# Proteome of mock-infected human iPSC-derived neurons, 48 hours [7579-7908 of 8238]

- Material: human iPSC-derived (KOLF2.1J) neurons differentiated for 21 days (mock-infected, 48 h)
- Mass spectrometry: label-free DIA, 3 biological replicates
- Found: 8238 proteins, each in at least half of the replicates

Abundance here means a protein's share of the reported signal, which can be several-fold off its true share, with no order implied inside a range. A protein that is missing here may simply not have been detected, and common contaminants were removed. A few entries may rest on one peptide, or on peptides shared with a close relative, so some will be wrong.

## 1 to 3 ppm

| Gene | Protein name | Organism |
| --- | --- | --- |
| ABRAXAS1 | BRCA1-A complex subunit Abraxas 1 | Homo sapiens |
| ACP6 | Lysophosphatidic acid phosphatase type 6 | Homo sapiens |
| AGBL5 | Cytosolic carboxypeptidase-like protein 5 | Homo sapiens |
| AMER3 | APC membrane recruitment protein 3 | Homo sapiens |
| AMIGO2 | Amphoterin-induced protein 2 | Homo sapiens |
| AMPD3 | AMP deaminase 3 | Homo sapiens |
| ANAPC11 | Anaphase-promoting complex subunit 11 | Homo sapiens |
| ANKRD11 | Ankyrin repeat domain-containing protein 11 | Homo sapiens |
| ANKRD13C | Ankyrin repeat domain-containing protein 13C | Homo sapiens |
| ANKRD24 | Ankyrin repeat domain-containing protein 24 | Homo sapiens |
| ANKRD40 | Ankyrin repeat domain-containing protein 40 | Homo sapiens |
| ARHGEF9 | Rho guanine nucleotide exchange factor 9 | Homo sapiens |
| ARK2N | Protein ARK2N | Homo sapiens |
| ARMCX6 | Protein ARMCX6 | Homo sapiens |
| ASAP3 | Arf-GAP with SH3 domain, ANK repeat and PH domain-containing protein 3 | Homo sapiens |
| ATP8B2 | Phospholipid-transporting ATPase ID | Homo sapiens |
| B4GALT2 | Beta-1,4-galactosyltransferase 2 | Homo sapiens |
| BALF5 | DNA polymerase catalytic subunit | Epstein-Barr virus |
| BBS4 | BBSome complex member BBS4 | Homo sapiens |
| BLOC1S6 | Biogenesis of lysosome-related organelles complex 1 subunit 6 | Homo sapiens |
| BRF2 | Transcription factor IIIB 50 kDa subunit | Homo sapiens |
| C17orf100 | Uncharacterized protein C17orf100 | Homo sapiens |
| C1GALT1C1 | C1GALT1-specific chaperone 1 | Homo sapiens |
| C6orf120 | UPF0669 protein C6orf120 | Homo sapiens |
| CALY | Neuron-specific vesicular protein calcyon | Homo sapiens |
| CASC3 | Protein CASC3 | Homo sapiens |
| CCDC90B | Coiled-coil domain-containing protein 90B, mitochondrial | Homo sapiens |
| CDAN1 | Codanin-1 | Homo sapiens |
| CDC42EP2 | Cdc42 effector protein 2 | Homo sapiens |
| CDH18 | Cadherin-18 | Homo sapiens |
| CDK2AP1 | Cyclin-dependent kinase 2-associated protein 1 | Homo sapiens |
| CDKL5 | Cyclin-dependent kinase-like 5 | Homo sapiens |
| CDKN1C | Cyclin-dependent kinase inhibitor 1C | Homo sapiens |
| CEP57 | Centrosomal protein of 57 kDa | Homo sapiens |
| CEP78 | Centrosomal protein of 78 kDa | Homo sapiens |
| CFAP97 | Cilia- and flagella-associated protein 97 | Homo sapiens |
| CHCHD4 | Mitochondrial intermembrane space import and assembly protein 40 | Homo sapiens |
| CILP2 | Cartilage intermediate layer protein 2 | Homo sapiens |
| CMTM4 | CKLF-like MARVEL transmembrane domain-containing protein 4 | Homo sapiens |
| CMTR2 | Cap-specific mRNA (nucleoside-2'-O-)-methyltransferase 2 | Homo sapiens |
| CNST | Consortin | Homo sapiens |
| COP1 | E3 ubiquitin-protein ligase COP1 | Homo sapiens |
| CRB2 | Protein crumbs homolog 2 | Homo sapiens |
| CSMD2 | CUB and sushi domain-containing protein 2 | Homo sapiens |
| CWC25 | Pre-mRNA-splicing factor CWC25 homolog | Homo sapiens |
| CWF19L2 | CWF19-like protein 2 | Homo sapiens |
| CYP27C1 | Cytochrome P450 27C1 | Homo sapiens |
| DAPK3 | Death-associated protein kinase 3 | Homo sapiens |
| DCAF10 | DDB1- and CUL4-associated factor 10 | Homo sapiens |
| DENND2B | DENN domain-containing protein 2B | Homo sapiens |
| DGKD | Diacylglycerol kinase delta | Homo sapiens |
| DIPK2A | Divergent protein kinase domain 2A | Homo sapiens |
| DIXDC1 | Dixin | Homo sapiens |
| DLGAP1 | Disks large-associated protein 1 | Homo sapiens |
| DNASE1L1 | Deoxyribonuclease-1-like 1 | Homo sapiens |
| DOCK9 | Dedicator of cytokinesis protein 9 | Homo sapiens |
| DUSP8 | Dual specificity protein phosphatase 8 | Homo sapiens |
| ENOX1 | Ecto-NOX disulfide-thiol exchanger 1 | Homo sapiens |
| ENPP1 | Ectonucleotide pyrophosphatase/phosphodiesterase family member 1 | Homo sapiens |
| EPCAM | Epithelial cell adhesion molecule | Homo sapiens |
| EPHA7 | Ephrin type-A receptor 7 | Homo sapiens |
| EPX | Eosinophil peroxidase | Homo sapiens |
| ERI1 | 3'-5' exoribonuclease 1 | Homo sapiens |
| EVI5 | Ecotropic viral integration site 5 protein homolog | Homo sapiens |
| FAM193B | Protein FAM193B | Homo sapiens |
| FAM219A | Protein FAM219A | Homo sapiens |
| FAM241A | Uncharacterized protein FAM241A | Homo sapiens |
| FBXO11 | F-box only protein 11 | Homo sapiens |
| FRMPD1 | FERM and PDZ domain-containing protein 1 | Homo sapiens |
| FRMPD3 | FERM and PDZ domain-containing protein 3 | Homo sapiens |
| GALNT7 | N-acetylgalactosaminyltransferase 7 | Homo sapiens |
| GALR1 | Galanin receptor type 1 | Homo sapiens |
| GFRA3 | GDNF family receptor alpha-3 | Homo sapiens |
| GOLM2 | Protein GOLM2 | Homo sapiens |
| GOLPH3L | Golgi phosphoprotein 3-like | Homo sapiens |
| GON4L/YY1AP1 | GON-4-like protein | Homo sapiens |
| GPATCH4 | G patch domain-containing protein 4 | Homo sapiens |
| GPC3 | Glypican-3 | Homo sapiens |
| GPRASP1 | G-protein coupled receptor-associated sorting protein 1 | Homo sapiens |
| GPRC5C | G-protein coupled receptor family C group 5 member C | Homo sapiens |
| GRAMD1B | Protein Aster-B | Homo sapiens |
| GRN | Progranulin | Homo sapiens |
| HAUS5 | HAUS augmin-like complex subunit 5 | Homo sapiens |
| HEATR5A | HEAT repeat-containing protein 5A | Homo sapiens |
| HERPUD1 | Homocysteine-responsive endoplasmic reticulum-resident ubiquitin-like domain member 1 protein | Homo sapiens |
| HOXA1 | Homeobox protein Hox-A1 | Homo sapiens |
| HOXB5 | Homeobox protein Hox-B5 | Homo sapiens |
| HPCA | Neuron-specific calcium-binding protein hippocalcin | Homo sapiens |
| ICAM5 | Intercellular adhesion molecule 5 | Homo sapiens |
| IFT46 | Intraflagellar transport protein 46 homolog | Homo sapiens |
| IFT88 | Intraflagellar transport protein 88 homolog | Homo sapiens |
| IKZF4 | Zinc finger protein Eos | Homo sapiens |
| INAFM2 | Putative transmembrane protein INAFM2 | Homo sapiens |
| ING3 | Inhibitor of growth protein 3 | Homo sapiens |
| INO80C | INO80 complex subunit C | Homo sapiens |
| INTS12 | Integrator complex subunit 12 | Homo sapiens |
| IRF2BP2 | Interferon regulatory factor 2-binding protein 2 | Homo sapiens |
| IRS1 | Insulin receptor substrate 1 | Homo sapiens |
| ITPR2 | Inositol 1,4,5-trisphosphate-gated calcium channel ITPR2 | Homo sapiens |
| JPH1 | Junctophilin-1 | Homo sapiens |
| KBTBD8 | Kelch repeat and BTB domain-containing protein 8 | Homo sapiens |
| KCNIP1 | A-type potassium channel modulatory protein KCNIP1 | Homo sapiens |
| KCNIP4 | Kv channel-interacting protein 4 | Homo sapiens |
| KCNJ4/KCNJ12/KCNJ18 | Inward rectifier potassium channel 4 | Homo sapiens |
| KCNT1 | Potassium channel subfamily T member 1 | Homo sapiens |
| KIAA1958 | Uncharacterized protein KIAA1958 | Homo sapiens |
| KIF4A | Chromosome-associated kinesin KIF4A | Homo sapiens |
| KIFC2 | Kinesin-like protein KIFC2 | Homo sapiens |
| KLF2/KLF4/KLF6/… | Krueppel-like factor 2 | Homo sapiens |
| KLHL29 | Kelch-like protein 29 | Homo sapiens |
| KLHL36 | Kelch-like protein 36 | Homo sapiens |
| LACC1 | Purine nucleoside phosphorylase LACC1 | Homo sapiens |
| LGI4 | Leucine-rich repeat LGI family member 4 | Homo sapiens |
| LHFPL4 | LHFPL tetraspan subfamily member 4 protein | Homo sapiens |
| LIMD1 | LIM domain-containing protein 1 | Homo sapiens |
| LMCD1 | LIM and cysteine-rich domains protein 1 | Homo sapiens |
| LRRC42 | Leucine-rich repeat-containing protein 42 | Homo sapiens |
| MAN1C1 | Mannosyl-oligosaccharide 1,2-alpha-mannosidase IC | Homo sapiens |
| MARCHF9 | E3 ubiquitin-protein ligase MARCHF9 | Homo sapiens |
| MASTL | Serine/threonine-protein kinase greatwall | Homo sapiens |
| MED11 | Mediator of RNA polymerase II transcription subunit 11 | Homo sapiens |
| MED13 | Mediator of RNA polymerase II transcription subunit 13 | Homo sapiens |
| MED26 | Mediator of RNA polymerase II transcription subunit 26 | Homo sapiens |
| METAP1D | Methionine aminopeptidase 1D, mitochondrial | Homo sapiens |
| MEX3C | RNA-binding E3 ubiquitin-protein ligase MEX3C | Homo sapiens |
| MLLT3 | Protein AF-9 | Homo sapiens |
| MTF2 | Metal-response element-binding transcription factor 2 | Homo sapiens |
| MTG2 | Mitochondrial ribosome-associated GTPase 2 | Homo sapiens |
| MTHFSD | Methenyltetrahydrofolate synthase domain-containing protein | Homo sapiens |
| NAP1L2 | Nucleosome assembly protein 1-like 2 | Homo sapiens |
| NAT1 | Arylamine N-acetyltransferase 1 | Homo sapiens |
| NAT8L | N-acetylaspartate synthetase | Homo sapiens |
| NBEAL1 | Neurobeachin-like protein 1 | Homo sapiens |
| NBEAL2 | Neurobeachin-like protein 2 | Homo sapiens |
| NCAPD3 | Condensin-2 complex subunit D3 | Homo sapiens |
| NCAPG2 | Condensin-2 complex subunit G2 | Homo sapiens |
| NCAPH | Condensin complex subunit 2 | Homo sapiens |
| NDST2 | Bifunctional heparan sulfate N-deacetylase/N-sulfotransferase 2 | Homo sapiens |
| NEU3 | Sialidase-3 | Homo sapiens |
| NEURL1 | E3 ubiquitin-protein ligase NEURL1 | Homo sapiens |
| NFKBIB | NF-kappa-B inhibitor beta | Homo sapiens |
| NLK | Serine/threonine-protein kinase NLK | Homo sapiens |
| NSD1 | Histone-lysine N-methyltransferase, H3 lysine-36 specific | Homo sapiens |
| NUDT6 | Nucleoside diphosphate-linked moiety X motif 6 | Homo sapiens |
| OFD1 | Centriole and centriolar satellite protein OFD1 | Homo sapiens |
| PABPC1L2A | Polyadenylate-binding protein 1-like 2 | Homo sapiens |
| PASK | PAS domain-containing serine/threonine-protein kinase | Homo sapiens |
| PDP2 | [Pyruvate dehydrogenase [acetyl-transferring]]-phosphatase 2, mitochondrial | Homo sapiens |
| PFN3 | Profilin-3 | Homo sapiens |
| PHLPP2 | PH domain leucine-rich repeat-containing protein phosphatase 2 | Homo sapiens |
| PHYH | Phytanoyl-CoA dioxygenase, peroxisomal | Homo sapiens |
| PIGN | GPI ethanolamine phosphate transferase 1 | Homo sapiens |
| PIGZ | GPI alpha-1,2-mannosyltransferase 4 | Homo sapiens |
| PLEKHG5 | Pleckstrin homology domain-containing family G member 5 | Homo sapiens |
| PLPP7 | Inactive phospholipid phosphatase 7 | Homo sapiens |
| PNMA1 | Paraneoplastic antigen Ma1 | Homo sapiens |
| PNMA2 | Paraneoplastic antigen Ma2 | Homo sapiens |
| POGLUT3 | Protein O-glucosyltransferase 3 | Homo sapiens |
| PPP2R3C | Serine/threonine-protein phosphatase 2A regulatory subunit B'' subunit gamma | Homo sapiens |
| PREX2 | Phosphatidylinositol 3,4,5-trisphosphate-dependent Rac exchanger 2 protein | Homo sapiens |
| PROSER1 | Proline and serine-rich protein 1 | Homo sapiens |
| RAB11FIP1 | Rab11 family-interacting protein 1 | Homo sapiens |
| RBPMS | RNA-binding protein with multiple splicing | Homo sapiens |
| REXO4 | RNA exonuclease 4 | Homo sapiens |
| RFXAP | Regulatory factor X-associated protein | Homo sapiens |
| RLF | Zinc finger protein Rlf | Homo sapiens |
| RNF11 | RING finger protein 11 | Homo sapiens |
| RNF185 | E3 ubiquitin-protein ligase RNF185 | Homo sapiens |
| RRAGD | Ras-related GTP-binding protein D | Homo sapiens |
| RTL1 | Retrotransposon-like protein 1 | Homo sapiens |
| RUNX1T1/CBFA2T2 | Protein CBFA2T1 | Homo sapiens |
| SALL3/SALL1 | Sal-like protein 3 | Homo sapiens |
| SALL4 | Sal-like protein 4 | Homo sapiens |
| SDC2 | Syndecan-2 | Homo sapiens |
| SDCCAG8 | Serologically defined colon cancer antigen 8 | Homo sapiens |
| SEMA3F | Semaphorin-3F | Homo sapiens |
| SENP6 | Sentrin-specific protease 6 | Homo sapiens |
| SETX | Probable helicase senataxin | Homo sapiens |
| SFMBT2 | Scm-like with four MBT domains protein 2 | Homo sapiens |
| SFRP2 | Secreted frizzled-related protein 2 | Homo sapiens |
| SFXN5 | Sideroflexin-5 | Homo sapiens |
| SH3D19 | SH3 domain-containing protein 19 | Homo sapiens |
| SHROOM1 | Protein Shroom1 | Homo sapiens |
| SLC25A35 | Solute carrier family 25 member 35 | Homo sapiens |
| SLC38A10 | Solute carrier family 38 member 10 | Homo sapiens |
| SLC4A2 | Anion exchange protein 2 | Homo sapiens |
| SLC6A2 | Sodium-dependent noradrenaline transporter | Homo sapiens |
| SNX10 | Sorting nexin-10 | Homo sapiens |
| SRD5A1 | 3-oxo-5-alpha-steroid 4-dehydrogenase 1 | Homo sapiens |
| STK32B | Serine/threonine-protein kinase 32B | Homo sapiens |
| STYX | Serine/threonine/tyrosine-interacting protein | Homo sapiens |
| SZT2 | KICSTOR complex protein SZT2 | Homo sapiens |
| TAF1C | TATA box-binding protein-associated factor RNA polymerase I subunit C | Homo sapiens |
| TAF1L/TAF1 | Transcription initiation factor TFIID subunit 1-like | Homo sapiens |
| TAOK3 | Serine/threonine-protein kinase TAO3 | Homo sapiens |
| TBC1D12 | TBC1 domain family member 12 | Homo sapiens |
| TET3 | Methylcytosine dioxygenase TET3 | Homo sapiens |
| THSD4 | Thrombospondin type-1 domain-containing protein 4 | Homo sapiens |
| TMEM100 | Transmembrane protein 100 | Homo sapiens |
| TMEM168 | Transmembrane protein 168 | Homo sapiens |
| TMEM39B | Transmembrane protein 39B | Homo sapiens |
| TOP3A | DNA topoisomerase 3-alpha | Homo sapiens |
| TRMT10A | tRNA methyltransferase 10 homolog A | Homo sapiens |
| TRNAU1AP | tRNA selenocysteine 1-associated protein 1 | Homo sapiens |
| TSPAN5 | Tetraspanin-5 | Homo sapiens |
| TSPAN6 | Tetraspanin-6 | Homo sapiens |
| TUBE1 | Tubulin epsilon chain | Homo sapiens |
| TXNIP | Thioredoxin-interacting protein | Homo sapiens |
| TYW1 | S-adenosyl-L-methionine-dependent tRNA 4-demethylwyosine synthase TYW1 | Homo sapiens |
| UBB/UBC | Polyubiquitin-B | Homo sapiens |
| UIMC1 | BRCA1-A complex subunit RAP80 | Homo sapiens |
| USP38 | Ubiquitin carboxyl-terminal hydrolase 38 | Homo sapiens |
| USP42 | Ubiquitin carboxyl-terminal hydrolase 42 | Homo sapiens |
| ZBTB14 | Zinc finger and BTB domain-containing protein 14 | Homo sapiens |
| ZBTB21 | Zinc finger and BTB domain-containing protein 21 | Homo sapiens |
| ZDBF2 | DBF4-type zinc finger-containing protein 2 | Homo sapiens |
| ZEB2 | Zinc finger E-box-binding homeobox 2 | Homo sapiens |
| ZKSCAN3/ZNF311/ZKSCAN4 | Zinc finger protein with KRAB and SCAN domains 3 | Homo sapiens |
| ZNF148 | Zinc finger protein 148 | Homo sapiens |
| ZNF235/ZNF697 | Zinc finger protein 235 | Homo sapiens |
| ZNF382/ZNF567 | Zinc finger protein 382 | Homo sapiens |
| ZNF432 | Zinc finger protein 432 | Homo sapiens |
| ZNF460 | Zinc finger protein 460 | Homo sapiens |
| ZNF580 | Zinc finger protein 580 | Homo sapiens |
| ZNF644 | Zinc finger protein 644 | Homo sapiens |
| ZNF770 | Zinc finger protein 770 | Homo sapiens |
| ZNF805/ZNF264 | Zinc finger protein 805 | Homo sapiens |
| ZNHIT6 | Box C/D snoRNA protein 1 | Homo sapiens |
| ZSWIM5 | Zinc finger SWIM domain-containing protein 5 | Homo sapiens |
| ZSWIM9 | Uncharacterized protein ZSWIM9 | Homo sapiens |

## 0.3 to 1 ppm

| Symbol | Protein |
| --- | --- |
| AP5S1 | AP-5 complex subunit sigma-1 |
| ATN1 | Atrophin-1 |
| ATP13A3 | Polyamine-transporting ATPase 13A3 |
| BANP | Protein BANP |
| BCOR | BCL-6 corepressor |
| BICRA | BRD4-interacting chromatin-remodeling complex-associated protein |
| C1orf174 | UPF0688 protein C1orf174 |
| CCDC85C | Coiled-coil domain-containing protein 85C |
| CEP250 | Centrosome-associated protein CEP250 |
| CEP290 | Centrosomal protein of 290 kDa |
| CHST2 | Carbohydrate sulfotransferase 2 |
| CHTF18 | Chromosome transmission fidelity protein 18 homolog |
| CIBAR1 | CBY1-interacting BAR domain-containing protein 1 |
| CLK4 | Dual specificity protein kinase CLK4 |
| DENND5A | DENN domain-containing protein 5A |
| DNAJB9 | DnaJ homolog subfamily B member 9 |
| DNAJC12 | DnaJ homolog subfamily C member 12 |
| DPH7 | Diphthine methyltransferase |
| EBF4 | Transcription factor COE4 |
| EEF2KMT | Protein-lysine N-methyltransferase EEF2KMT |
| EOLA2/EOLA1 | Protein EOLA2 |
| ERCC6L | DNA excision repair protein ERCC-6-like |
| FAM200B | Protein FAM200B |
| FAM219B | Protein FAM219B |
| FGD5 | FYVE, RhoGEF and PH domain-containing protein 5 |
| FMNL1 | Formin-like protein 1 |
| FRAS1 | Extracellular matrix organizing protein FRAS1 |
| FSTL1 | Follistatin-related protein 1 |
| GFER | FAD-linked sulfhydryl oxidase ALR |
| GOLIM4 | Golgi integral membrane protein 4 |
| GPATCH2L | G patch domain-containing protein 2-like |
| GPR158 | Metabotropic glycine receptor |
| H2AC4/H2AC6/H2AC25 | Histone H2A type 1-B/E |
| HEXIM2 | Protein HEXIM2 |
| INO80B | INO80 complex subunit B |
| KANSL2 | KAT8 regulatory NSL complex subunit 2 |
| KANSL3 | KAT8 regulatory NSL complex subunit 3 |
| KAT14 | Cysteine-rich protein 2-binding protein |
| KCTD13 | BTB/POZ domain-containing adapter for CUL3-mediated RhoA degradation protein 1 |
| KIF15 | Kinesin-like protein KIF15 |
| KLHL24 | Kelch-like protein 24 |
| LRIF1 | Ligand-dependent nuclear receptor-interacting factor 1 |
| LRP12 | Low-density lipoprotein receptor-related protein 12 |
| MAGEH1 | Melanoma-associated antigen H1 |
| MBD4 | Methyl-CpG-binding domain protein 4 |
| MDGA2 | MAM domain-containing glycosylphosphatidylinositol anchor protein 2 |
| MGA | MAX gene-associated protein |
| MTERF1 | Transcription termination factor 1, mitochondrial |
| MYO10 | Unconventional myosin-X |
| NAP1L3 | Nucleosome assembly protein 1-like 3 |
| NCOA3 | Nuclear receptor coactivator 3 |
| NPM2 | Nucleoplasmin-2 |
| PCDH19 | Protocadherin-19 |
| PCDHB12 | Protocadherin beta-12 |
| PHC3 | Polyhomeotic-like protein 3 |
| PINX1 | PIN2/TERF1-interacting telomerase inhibitor 1 |
| PLEK | Pleckstrin |
| POLR1H | DNA-directed RNA polymerase I subunit RPA12 |
| POLR2M | DNA-directed RNA polymerase II subunit GRINL1A |
| POU3F1 | POU domain, class 3, transcription factor 1 |
| PPP2R5A | Serine/threonine-protein phosphatase 2A 56 kDa regulatory subunit alpha isoform |
| PRDM14 | PR domain zinc finger protein 14 |
| PWWP2B | PWWP domain-containing protein 2B |
| QSER1 | Glutamine and serine-rich protein 1 |
| RASGRF2 | Ras-specific guanine nucleotide-releasing factor 2 |
| RBIS | Ribosomal biogenesis factor |
| RBM23 | Probable RNA-binding protein 23 |
| REEP3 | Receptor expression-enhancing protein 3 |
| RIPK2 | Receptor-interacting serine/threonine-protein kinase 2 |
| RLIM | E3 ubiquitin-protein ligase RLIM |
| RMDN2 | Regulator of microtubule dynamics protein 2 |
| RNF168 | E3 ubiquitin-protein ligase RNF168 |
| RPP14 | Ribonuclease P protein subunit p14 |
| SASH1 | SAM and SH3 domain-containing protein 1 |
| SECISBP2 | Selenocysteine insertion sequence-binding protein 2 |
| SENP1 | Sentrin-specific protease 1 |
| SHISA4 | Protein shisa-4 |
| SLC10A4 | Sodium/bile acid cotransporter 4 |
| SLC16A10 | Monocarboxylate transporter 10 |
| SLC4A4 | Electrogenic sodium bicarbonate cotransporter 1 |
| SOCS2 | Suppressor of cytokine signaling 2 |
| SORL1 | Sortilin-related receptor |
| SP2 | Transcription factor Sp2 |
| ST8SIA4 | CMP-N-acetylneuraminate-poly-alpha-2,8-sialyltransferase |
| SYT9 | Synaptotagmin-9 |
| TANGO2 | Transport and Golgi organization protein 2 homolog |
| TBC1D30 | TBC1 domain family member 30 |
| TM7SF3 | Transmembrane 7 superfamily member 3 |
| TUBGCP5 | Gamma-tubulin complex component 5 |
| UNC79 | Protein unc-79 homolog |
| USF2/USF1 | Upstream stimulatory factor 2 |
| YBX3 | Y-box-binding protein 3 |
| ZFP64 | Zinc finger protein 64 |
| ZFP90/ZNF436 | Zinc finger protein 90 homolog |
| ZKSCAN8 | Zinc finger protein with KRAB and SCAN domains 8 |
| ZNF131 | Zinc finger protein 131 |
| ZNF146 | Zinc finger protein OZF |
| ZNF3 | Zinc finger protein 3 |
| ZNF516 | Zinc finger protein 516 |
| ZNRD2 | Protein ZNRD2 |